Title: Peptidyl-prolyl cis-trans isomerase (PPIA) in Salmo salar

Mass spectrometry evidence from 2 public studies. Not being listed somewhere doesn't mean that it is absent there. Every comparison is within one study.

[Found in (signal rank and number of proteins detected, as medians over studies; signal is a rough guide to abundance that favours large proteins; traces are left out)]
* pituitary gland; #65 of 9400 (1 study)
* optic tectum; #100 of 9400 (1 study)
* telencephalon; #100 of 9700 (1 study)
* cerebellum; #100 of 9300 (1 study)
* medulla oblongata; #110 of 9100 (1 study)
* skin mucus; #110 of 860 (1 study)